## PF3D7_1410600 (Protein-synthesizing GTPase), Plasmodium falciparum

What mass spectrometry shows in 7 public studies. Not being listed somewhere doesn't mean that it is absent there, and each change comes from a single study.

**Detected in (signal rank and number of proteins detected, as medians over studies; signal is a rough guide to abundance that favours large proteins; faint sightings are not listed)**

- gametocytes [no. 160 of 4300 (1 study)]
- asexual blood stage (Plasmodium falciparum with Homo sapiens) [no. 280 of 5900 (1 study)]
- cultured cells [no. 300 of 3500 (3 studies, 160 to 320)]
- stage V gametocytes [no. 390 of 2300 (1 study)]
- cultured cells (Plasmodium falciparum with Homo sapiens) [no. 470 of 2500 (1 study)]

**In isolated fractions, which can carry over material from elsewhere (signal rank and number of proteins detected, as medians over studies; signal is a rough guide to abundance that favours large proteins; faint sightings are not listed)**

- gametocytes, 45-60% sucrose fraction [no. 240 of 1700 (1 study)]
- gametocytes, 25-35% sucrose fraction [no. 360 of 1600 (1 study)]
- gametocytes, 35-45% sucrose fraction [no. 390 of 1700 (1 study)]